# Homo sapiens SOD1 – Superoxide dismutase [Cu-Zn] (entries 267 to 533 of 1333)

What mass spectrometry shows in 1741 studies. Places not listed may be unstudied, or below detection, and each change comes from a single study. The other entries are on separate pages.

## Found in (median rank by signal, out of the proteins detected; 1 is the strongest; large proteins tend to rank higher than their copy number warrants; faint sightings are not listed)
* IGROV1 cells  #220 of 5200 (1 study)
* neural progenitor cells  #230 of 5700 (5 studies, 120 to 1000)
* synovial fibroblasts  #140 of 2200 (3 studies, 140 to 280)
* VCaP cells  #240 of 6300 (2 studies, 200 to 290)
* U251 cells  #230 of 5400 (3 studies, 180 to 290)
* thyroid  #140 of 1900 (3 studies, 24 to 340)
* SCaBER cells  #230 of 5400 (1 study)
* cerebral organoids  #230 of 5400 (9 studies, middle half 210 to 490)
* CHME3 cells  #190 of 3800 (1 study)
* LOUCY cells  #190 of 3600 (1 study)
* tonsil  #190 of 3600 (2 studies, 150 to 230)
* NB4 cells  #220 of 4900 (2 studies, 190 to 250)
* U-87 MG cells  #270 of 7400 (3 studies, 22 to 520)
* prostate  #160 of 2500 (5 studies, 39 to 1000)
* platelets  #180 of 3100 (7 studies, 86 to 280)
* AML cells  #240 of 5700 (3 studies, 180 to 1800)
* SW480 cells  #260 of 6500 (9 studies, middle half 120 to 350)
* CD4+CCR6+ T cells  #230 of 5000 (1 study)
* HepG2 cells  #250 of 6000 (20 studies, middle half 190 to 1000)
* ES-2 cells  #220 of 4800 (1 study)
* H1688 cells  #150 of 2200 (1 study)
* 786-O cells  #140 of 1900 (2 studies, 140 to 150)
* SK-MEL-239 cells  #220 of 4700 (1 study)
* MOLM-13 cells  #230 of 4800 (4 studies, 72 to 270)
* muscle-tendon tissue  #180 of 3000 (1 study)
* QBI-293 cells  #280 of 7000 (1 study)
* PC-3 cells  #250 of 5800 (10 studies, middle half 200 to 460)
* AML blasts  #250 of 5800 (2 studies, 130 to 370)
* interventricular septum  #250 of 5400 (1 study)
* HCT116 cells  #240 of 5100 (34 studies, middle half 150 to 470)
* lung airway cells  #130 of 1500 (1 study)
* colorectal tumor  #220 of 4000 (5 studies, 130 to 470)
* epithelial cells  #180 of 2900 (1 study)
* HFF-1 cells  #240 of 4700 (4 studies, 82 to 490)
* olfactory mucosa  #200 of 3300 (1 study)
* naive T cells  #260 of 5400 (1 study)
* BeWo b30 cells  #220 of 4000 (1 study)
* HK-2 cells (Homo sapiens with Severe acute respiratory syndrome coronavirus 2)  #230 of 4300 (1 study)
* cultured cancer cells  #320 of 8300 (1 study)
* RKO cells  #270 of 5900 (7 studies, 83 to 1300)
* kidney  #180 of 2700 (10 studies, middle half 160 to 500)
* granulosa cells  #220 of 4000 (4 studies, 140 to 280)
* 3D intestinal model  #120 of 1100 (1 study)
* intestinal organoid monolayers (Homo sapiens with microbial community)  #280 of 6300 (1 study)
* Panc-1 cells  #260 of 5300 (7 studies, 93 to 1100)
* white blood cells  #160 of 2100 (2 studies, 90 to 240)
* DLD-1 cells  #220 of 3800 (9 studies, middle half 190 to 300)
* ovary  #210 of 3600 (2 studies, 100 to 320)
* A549 cells (Homo sapiens with Severe acute respiratory syndrome coronavirus 2)  #230 of 4100 (4 studies, 83 to 500)
* primary hepatocytes  #250 of 4900 (3 studies, 65 to 270)
* SK-MEL-2 cells  #290 of 6600 (1 study)
* colon submucosa/wall  #200 of 3000 (1 study)
* 293T cells  #260 of 5400 (2 studies, 100 to 430)
* uterine fluid  #180 of 2400 (1 study)
* HT-29 cells  #310 of 7500 (5 studies, 250 to 740)
* IMR-90 cells  #340 of 8500 (1 study)
* skeletal muscle  #170 of 2100 (17 studies, middle half 100 to 290)
* gingival crevicular fluid  #110 of 880 (1 study)
* dermal fibroblasts  #260 of 5000 (9 studies, middle half 130 to 610)
* amygdala  #150 of 1700 (1 study)
* aortic endothelial cells  #290 of 6100 (2 studies, 190 to 380)
* lens  #110 of 880 (2 studies, 100 to 120)
* LS174T cells  #250 of 4700 (2 studies, 120 to 390)
* hepatic progenitor cells  #220 of 3400 (1 study)
* PL45 cells  #180 of 2500 (1 study)
* SET-2 cells  #290 of 5900 (1 study)
* HCC1937 cells  #240 of 4100 (1 study)
* tumor  #290 of 6200 (1 study)
* Capan-2 cells  #180 of 2400 (3 studies, 150 to 270)
* substantia nigra  #210 of 3200 (4 studies, 75 to 250)
* cardiac organoids  #270 of 5200 (2 studies, 150 to 390)
* iPSC-derived neural stem cells (Homo sapiens with Dengue virus)  #150 of 1500 (1 study)
* liver spheroids  #230 of 3700 (2 studies, 69 to 390)
* valve interstitial cells  #330 of 7600 (1 study)
* 22Rv1 cells  #270 of 5100 (9 studies, middle half 140 to 630)
* AMO-1 cells  #240 of 3900 (2 studies, 80 to 400)
* memory T cells  #280 of 5500 (1 study)
* CD34+ bone marrow cells  #240 of 4100 (1 study)
* teratoma  #220 of 3400 (1 study)
* cerebrospinal fluid  #100 of 720 (32 studies, middle half 76 to 120)
* MO3.13 cells  #170 of 2000 (3 studies, 140 to 800)
* heart left ventricle  #220 of 3100 (5 studies, 42 to 580)
* mature monocyte-derived dendritic cells (Homo sapiens with human herpesvirus 1)  #240 of 3800 (1 study)
* Huh7 cells (Homo sapiens with Zika virus)  #170 of 1800 (1 study)
* CFPAC-1 cells  #180 of 2200 (2 studies, 130 to 240)
* metastatic tumor  #180 of 2100 (1 study)
* HPDE cells  #200 of 2500 (1 study)
* intestinal epithelial cell monolayers  #290 of 5500 (1 study)
* synovial membrane  #330 of 7000 (1 study)
* HEK293 cells  #290 of 5300 (54 studies, middle half 99 to 460)
* lentoid bodies  #370 of 8700 (1 study)
* left ventricle  #280 of 5000 (5 studies, 98 to 640)
* Caki-1 cells  #190 of 2200 (3 studies, 170 to 230)
* GAMG cells  #340 of 7000 (2 studies, 200 to 470)
* SUIT-2 cells  #190 of 2300 (2 studies, 130 to 250)
* SW620 cells  #240 of 3500 (5 studies, 150 to 660)
* PL-21 cells  #310 of 5700 (1 study)
* Ewing sarcoma xenograft tumors (Homo sapiens with Mus musculus)  #300 of 5600 (1 study)
* activated CD4+ T cells  #240 of 3400 (1 study)
* HPAF-II cells  #210 of 2700 (3 studies, 190 to 480)
* skeletal muscle interstitial fluid  #81 of 380 (1 study)
* right atrium  #300 of 5200 (2 studies, 170 to 430)
* NBL-S cells  #260 of 3900 (1 study)
* SUP-T1 cells  #220 of 2700 (2 studies, 210 to 220)
* LNCaP cells  #300 of 5000 (8 studies, middle half 180 to 520)
* iPSC-derived retinal pigment epithelium  #360 of 7600 (1 study)
* HAP1 cells  #350 of 7000 (12 studies, middle half 260 to 1100)
* A1847 cells  #280 of 4400 (1 study)
* bronchial epithelial cells  #260 of 3700 (3 studies, 190 to 1100)
* adrenal gland  #340 of 6300 (3 studies, 45 to 920)
* prostate cancer organoids  #360 of 7100 (1 study)
* A2780 cells  #330 of 6100 (4 studies, 140 to 640)
* BLM cells  #380 of 7700 (1 study)
* pericytes  #340 of 6500 (1 study)
* BxPC-3 cells  #210 of 2400 (1 study)
* 3D intestinal model (Homo sapiens with Entamoeba histolytica)  #150 of 1200 (1 study)
* CD8+ T cells  #210 of 2400 (4 studies, 51 to 330)
* bone marrow reticulocytes  #180 of 1700 (1 study)
* cytotrophoblast progenitor cells  #230 of 2900 (1 study)
* SNU-423 cells  #350 of 6600 (1 study)
* B cells  #290 of 4400 (2 studies, 83 to 490)
* Mono-Mac-6 cells  #340 of 6000 (1 study)
* HL-60 cells  #290 of 4600 (6 studies, 130 to 3400)
* stem cell-derived islets  #300 of 4700 (1 study)
* colorectal cancer organoids  #300 of 4600 (4 studies, 75 to 500)
* skull  #280 of 4200 (2 studies, 120 to 450)
* outer annulus fibrosus  #170 of 1500 (1 study)
* stratum corneum  #190 of 1800 (2 studies, 76 to 300)
* vagina (microbial community with Homo sapiens)  #100 of 520 (1 study)
* cardiac fibroblasts  #250 of 3200 (2 studies, 160 to 340)
* left ventricle myocardium  #230 of 2700 (3 studies, 21 to 250)
* SD-1 cells  #330 of 5700 (1 study)
* SNU-387 cells  #350 of 6300 (2 studies, 300 to 410)
* SK-N-SH cells (Homo sapiens with Severe acute respiratory syndrome coronavirus 2)  #300 of 4600 (1 study)
* THP-1 cells (Homo sapiens with Mycobacterium marinum)  #240 of 3100 (1 study)
* skin  #190 of 1800 (15 studies, middle half 150 to 280)
* cortical neurons  #210 of 2200 (1 study)
* kidney cortex  #310 of 4600 (2 studies, 200 to 410)
* NT2-D1 cells  #310 of 4800 (1 study)
* pancreatic islets  #310 of 4700 (3 studies, 11 to 580)
* seminal plasma  #130 of 780 (1 study)
* skin organoid epidermis  #380 of 7100 (1 study)
* Tig120 fibroblasts  #270 of 3500 (1 study)
* Expi293F cells  #270 of 3400 (1 study)
* MCF7 and T47D cells  #400 of 7400 (1 study)
* 293T cells (Homo sapiens with Severe acute respiratory syndrome coronavirus 2)  #400 of 7600 (1 study)
* keratinocytes  #300 of 4100 (6 studies, 110 to 580)
* myoblasts (Homo sapiens with Zika virus)  #270 of 3300 (1 study)
* gingival crevicular fluid (Homo sapiens with microbial community)  #230 of 2500 (1 study)
* Hs 766T cells  #230 of 2400 (2 studies, 130 to 330)
* blood platelets  #210 of 1900 (3 studies, 82 to 220)
* SK-N-BE(2) cells (Homo sapiens with Human alphaherpesvirus 3)  #350 of 5600 (1 study)
* mural thrombus  #200 of 1700 (1 study)
* MNT-1 cells  #360 of 5800 (2 studies, 88 to 630)
* Ramos cells  #320 of 4500 (5 studies, 170 to 720)
* SK-MEL-147 cells  #430 of 8000 (1 study)
* SeAx cells  #280 of 3500 (1 study)
* prefrontal cortex  #340 of 5100 (2 studies, 95 to 590)
* mesangial cells  #400 of 6800 (1 study)
* monocyte-derived mature dendritic cells (Homo sapiens with Human alphaherpesvirus 1)  #300 of 3900 (1 study)
* neuroepithelial stem cells  #280 of 3200 (1 study)
* C3A cells  #280 of 3400 (1 study)
* limbal epithelial stem cells  #310 of 4100 (1 study)
* U2OS cells  #340 of 4800 (20 studies, middle half 170 to 700)
* THP-1 macrophages  #280 of 3200 (11 studies, middle half 160 to 330)
* vertebra bone marrow  #360 of 5400 (1 study)
* iPSC-derived cardiomyocytes  #380 of 6000 (7 studies, 85 to 1000)
* THP-1 cells  #320 of 4000 (17 studies, middle half 260 to 540)
* A549 cells  #390 of 6200 (31 studies, middle half 210 to 590)
* lymph node perfusate  #190 of 1500 (1 study)
* N/TERT keratinocytes  #350 of 4700 (1 study)
* cortex-derived Silk-Ovarioids  #120 of 580 (1 study)
* BE(2)-C cells  #380 of 5400 (2 studies, 180 to 570)
* intrahepatic cholangiocarcinoma cell lines  #260 of 2700 (1 study)
* gingival fibroblasts (Homo sapiens with Human alphaherpesvirus 1)  #370 of 5200 (1 study)
* LUHMES cells  #350 of 4700 (2 studies, 270 to 430)
* astrocytes (Homo sapiens with Severe acute respiratory syndrome coronavirus 2)  #380 of 5600 (1 study)
* premotor cortex  #310 of 3700 (1 study)
* SK-N-SH cells (Homo sapiens with West Nile virus)  #290 of 3200 (1 study)
* HUVEC  #410 of 6300 (6 studies, 170 to 800)
* JeKo-1 cells  #380 of 5500 (1 study)
* nasal secretions  #190 of 1400 (1 study)
* iPSC-derived neural stem cells (Homo sapiens with Zika virus)  #200 of 1500 (1 study)
* bone marrow plasma cells  #370 of 4900 (2 studies, 180 to 560)
* SK-N-SH cells (Homo sapiens with Japanese encephalitis virus)  #300 of 3200 (1 study)
* placenta  #210 of 1600 (3 studies, 59 to 580)
* iPSC-derived endothelial cells  #430 of 6700 (1 study)
* THP-1 cells (Homo sapiens with Semliki Forest virus)  #370 of 4900 (1 study)
* nasopharyngeal swab (Homo sapiens with Severe acute respiratory syndrome coronavirus 2)  #53 of 100 (1 study)
* K029A cells  #430 of 6600 (1 study)
* MM6 cells  #410 of 5900 (1 study)
* WI-38 cells  #270 of 2500 (1 study)
* abdominal aorta  #130 of 600 (1 study)
* mesenchymal stem cells  #370 of 4800 (4 studies, 280 to 1400)
* UPMD2 cells  #300 of 3200 (1 study)
* A375 cells  #410 of 5600 (16 studies, middle half 240 to 710)
* breast  #280 of 2600 (5 studies, 180 to 820)
* RD cells  #480 of 7700 (2 studies, 230 to 730)
* pancreatic tumor  #280 of 2600 (3 studies, 180 to 860)
* cortical organoids  #380 of 4900 (4 studies, 57 to 1300)
* leukocytes  #160 of 880 (1 study)
* MKL-1 cells (Homo sapiens with Merkel cell polyomavirus)  #340 of 3900 (1 study)
* MCF7 cells  #350 of 4000 (35 studies, middle half 170 to 890)
* HPNE cells  #390 of 4900 (1 study)
* mature monocyte-derived dendritic cells  #340 of 3800 (1 study)
* UPMM3 cells  #310 of 3200 (1 study)
* dermal lymphatic endothelial cells  #380 of 4600 (1 study)
* skin-derived mast cells  #360 of 4100 (1 study)
* SKOV3-IP1 cells  #440 of 6300 (1 study)
* monocytes  #300 of 2900 (4 studies, 270 to 1200)
* HaCaT cells  #350 of 3900 (7 studies, 100 to 1200)
* peripheral blood AML blasts  #420 of 5500 (1 study)
* iPSC-derived neuronal cells  #500 of 7600 (1 study)
* HMC3 cells  #520 of 8100 (2 studies, 92 to 940)
* iPSC-derived neural stem cells  #220 of 1500 (1 study)
* occipital artery  #380 of 4200 (1 study)
* urine  #240 of 1700 (8 studies, middle half 180 to 470)
* glomeruli  #360 of 3800 (2 studies, 350 to 370)
* MRC-5 cells (Homo sapiens with Simian adenovirus Y25 with Severe acute respiratory syndrome coronavirus 2)  #450 of 5900 (1 study)
* myoblasts  #340 of 3400 (1 study)
* iPSC-derived neurons  #490 of 6800 (6 studies, 260 to 1400)
* chorionic villus  #150 of 680 (1 study)
* HPAC cells  #280 of 2200 (2 studies, 190 to 370)
* Calu-3 cells  #510 of 7400 (2 studies, 200 to 820)
* A549 cells (Homo sapiens with Influenza B virus)  #440 of 5300 (1 study)
* H4 neuroglioma cells  #360 of 3500 (1 study)
* cholangiocytes  #520 of 7500 (1 study)
* bronchoalveolar lavage fluid  #260 of 1800 (5 studies, 36 to 2900)
* MDA-MB-231 cells  #390 of 4100 (33 studies, middle half 230 to 670)
* umbilical vein endothelial cells  #390 of 4100 (6 studies, 290 to 880)
* lung  #350 of 3200 (8 studies, middle half 280 to 1200)
* monocyte-derived mature dendritic cells  #380 of 3900 (1 study)
* A431/CCKBR cells  #360 of 3500 (1 study)
* esophagus  #390 of 4000 (4 studies, 48 to 720)
* skin fibroblasts  #400 of 4100 (8 studies, middle half 160 to 520)
* ocular surface  #250 of 1600 (1 study)
* UPMM2 cells  #340 of 3000 (1 study)
* SEM cells  #560 of 8100 (1 study)
* OE33 cells  #420 of 4600 (2 studies, 140 to 690)
* BJ-5ta cells  #500 of 6400 (1 study)
* LNCaP-abl cells  #270 of 1900 (1 study)
* MDA-MB-468 cells  #470 of 5600 (5 studies, 75 to 3700)
* AC16 cells (Homo sapiens with Severe acute respiratory syndrome coronavirus 2)  #410 of 4400 (1 study)
* A549 cells (Homo sapiens with Influenza A virus)  #530 of 7100 (4 studies, 280 to 750)
* aqueous humor  #170 of 740 (6 studies, 81 to 300)
* RPTEC/TERT1 cells  #360 of 3300 (2 studies, 230 to 490)
* glioblastoma  #370 of 3400 (8 studies, middle half 110 to 800)
* neuroblastoma cells  #330 of 2700 (2 studies, 190 to 460)
* C1R cells  #300 of 2200 (1 study)
* 92-1 cells  #340 of 2900 (1 study)
* iPSC-derived astrocytes (Homo sapiens with JC polyomavirus)  #550 of 7600 (1 study)
* Caco-2 cells (Homo sapiens with Severe acute respiratory syndrome coronavirus 2)  #460 of 5200 (3 studies, 280 to 820)
* pancreatic cancer cell lines  #380 of 3500 (1 study)
* SK-MEL-28 cells  #530 of 7000 (2 studies, 490 to 570)
* iPSC-derived neural cells  #580 of 8300 (1 study)
* melanoma tumor  #330 of 2700 (1 study)
* alveolar type 2 epithelial cells  #330 of 2600 (1 study)
* SiHa cells  #240 of 1400 (1 study)
* Huh7 cells  #530 of 6900 (13 studies, middle half 350 to 930)
* Hep3B2.1-7 cells  #520 of 6600 (1 study)
* Huh7 cells (Homo sapiens with SARS coronavirus)  #520 of 6500 (1 study)
* SK-OV-3 cells  #380 of 3400 (6 studies, 33 to 750)
* tear fluid and conjunctival cells  #210 of 1100 (1 study)
* lung tumor  #460 of 5100 (4 studies, 200 to 1500)
* EGI-1 cells  #500 of 5800 (1 study)
* differentiated SH-SY5Y cells  #240 of 1300 (1 study)
* meninges  #340 of 2800 (2 studies, 260 to 430)